# TG 51:3

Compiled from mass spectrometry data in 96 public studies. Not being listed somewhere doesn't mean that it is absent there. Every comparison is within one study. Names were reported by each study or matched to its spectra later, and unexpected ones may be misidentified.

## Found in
blood plasma (Homo sapiens) | 17 studies
liver (Mus musculus) | 8 studies
blood serum (Homo sapiens) | 6 studies
feces (Homo sapiens) | 4 studies
cerebral cortex (Mus musculus) | 4 studies
blood plasma (Rattus norvegicus) | 4 studies
subcutaneous adipose tissue (Homo sapiens) | 3 studies
heart (Mus musculus) | 3 studies
blood plasma (Mus musculus) | 3 studies
sciatic nerve (Mus musculus) | 3 studies
visceral adipose tissue (Homo sapiens) | 2 studies
Huh-7 Lok cells (Homo sapiens) | 2 studies
liver (Homo sapiens) | 2 studies
cecal contents (Mus musculus) | 2 studies
skeletal muscle (Mus musculus) | 2 studies
basal ganglia (Mus musculus) | 2 studies
cerebellum (Mus musculus) | 2 studies
hippocampus (Mus musculus) | 2 studies
hypothalamus (Mus musculus) | 2 studies
medulla (Mus musculus) | 2 studies
midbrain (Mus musculus) | 2 studies
olfactory bulb (Mus musculus) | 2 studies
pons (Mus musculus) | 2 studies
thalamus (Mus musculus) | 2 studies
lung airways (Mus musculus) | 2 studies
liver (Rattus norvegicus) | 2 studies
feces (microbial community with Homo sapiens) | 2 studies
eggs (Aedes albopictus) | 1 study
bulb (Allium sativum) | 1 study
blood plasma (Bos taurus) | 1 study
follicular fluid (Bos taurus) | 1 study
duodenum (Canis lupus familiaris) | 1 study
ileum (Canis lupus familiaris) | 1 study
blood plasma (Canis lupus familiaris) | 1 study
head (Drosophila melanogaster) | 1 study
MDA-MB-468 cells (Homo sapiens) | 1 study
adipocytes (Homo sapiens) | 1 study
Huh7 cells (Homo sapiens) | 1 study
GSC 8-11 cells (Homo sapiens) | 1 study
pancreatic cyst fluid (Homo sapiens) | 1 study
skeletal muscle (Homo sapiens) | 1 study
muscle (Homo sapiens) | 1 study
K562 cells (Homo sapiens) | 1 study
tongue (Homo sapiens) | 1 study
CD4+ T cells (Homo sapiens) | 1 study
breast milk (Homo sapiens) | 1 study
prostate (Homo sapiens) | 1 study
22Rv1 cells (Homo sapiens) | 1 study
HCT116 cells (Homo sapiens) | 1 study
intestinal lumen (Homo sapiens) | 1 study
stool (Homo sapiens) | 1 study
thyroid (Homo sapiens) | 1 study
aortic valve (Homo sapiens) | 1 study
Hep3B cells (Homo sapiens) | 1 study
juvenile whole animal (Metacarcinus magister) | 1 study
distal small intestine (Mus musculus) | 1 study
dorsal root ganglion (Mus musculus) | 1 study
macrophages (Mus musculus) | 1 study
epididymal adipose tissue (Mus musculus) | 1 study
cecum (Mus musculus) | 1 study
cecum (Mus musculus with Bacteroides thetaiotaomicron) | 1 study
kidney (Mus musculus) | 1 study
blood serum (Mus musculus) | 1 study
blood serum (Mus musculus with Toxoplasma gondii) | 1 study
inguinal adipose tissue (Mus musculus) | 1 study
perigonadal adipose tissue (Mus musculus) | 1 study
MC38 tumor (Mus musculus) | 1 study
visceral adipose tissue (Mus musculus) | 1 study
feces (Mus musculus) | 1 study
supraspinatus muscle (Rattus norvegicus) | 1 study
distal colon (Rattus norvegicus) | 1 study
colon (Rattus norvegicus) | 1 study
intestinal neoplasm (Rattus norvegicus) | 1 study
blood serum (Rattus norvegicus) | 1 study
gastrocnemius muscle (Rattus norvegicus) | 1 study
heart (Rattus norvegicus) | 1 study
kidney (Rattus norvegicus) | 1 study
lung (Rattus norvegicus) | 1 study
fruit (Solanum lycopersicum) | 1 study

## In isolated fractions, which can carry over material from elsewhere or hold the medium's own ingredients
culture medium (Homo sapiens) | 1 study
blood plasma, HDL (Homo sapiens) | 1 study
cultured cells, culture medium (Veillonella parvula) | 1 study

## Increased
blood plasma of rats fed a high-fat diet; after meal vs before meal, high-fat diet: 1.6× (n=10)
dorsal root ganglia of male C57BL/6 mice; high-fat diet vs control diet, at 16 weeks: 3.3× (n=10)
dorsal root ganglia of male C57BL/6 mice; high-fat diet vs control diet, at 24 weeks: 3.1× (n=10)
human HCT 116 colon carcinoma cells; outer layer of 3D spheroid vs 2D monolayer: 3.5× (n=4)
liver of female humanized PPARa mice; PFOA vs vehicle: 2.1× (n=6)
liver of male humanized PPARa mice; PFOA vs vehicle: 5.3× (n=5)
liver of adult male C57BL/6 mice; high-fat diet for offspring vs control diet, mothers on control diet: 3.2× (n=5)
liver of adult male C57BL/6 mice; maternal high-fat diet vs maternal control diet, offspring on control diet: 3× (n=5)
liver of adult male C57BL/6 mice; high-fat diet for mother and offspring vs control diet for both: 13× (n=4)
liver of adult male C57BL/6 mice; high-fat diet for mother and offspring vs control diet for both, in macrophage Hif1a knockout: 7.5× (n=5)
subcutaneous white adipose tissue pools from humans; obese vs lean, subcutaneous depot: 1.7× (n=3)

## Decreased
blood plasma of male C57BL/6 mice; high-fat diet vs control diet, at 16 weeks: 1.7× (n=10)
blood plasma of healthy adult volunteers; vegan diet vs omnivore diet, day 5: 2.4× (n=9)
plasma of female mice with experimental autoimmune encephalomyelitis; lauric acid-rich diet vs normal chow, both with vehicle: 2.9× (n=9)
cecal contents of C57BL/6J mice; high-fat diet (placebo water) vs chow diet: 5.8× (n=3)
dorsal root ganglia of male C57BL/6 mice; diet reversal to 10% fat vs continued high-fat diet, at 24 weeks: 2.7× (n=10)
dorsal root ganglia of male C57BL/6 mice; diet reversal to 10% fat vs continued high-fat diet, both with streptozotocin, at 24 weeks: 2.1× (n=10)
heart of adult male F344 rats; 8 weeks of endurance training vs sedentary control: 1.6× (n=5)
liver of adult male C57BL/6 mice; macrophage Hif1a knockout vs wild type, maternal high-fat diet and control diet for offspring: 3.7× (n=5)
microdissected lung airways of adult male BALB/c mice; house dust mite sensitization vs saline, filtered air: 2× (n=8)
white adipose tissue of adult male F344 rats; 8 weeks of endurance training vs sedentary control: 1.5× (n=5)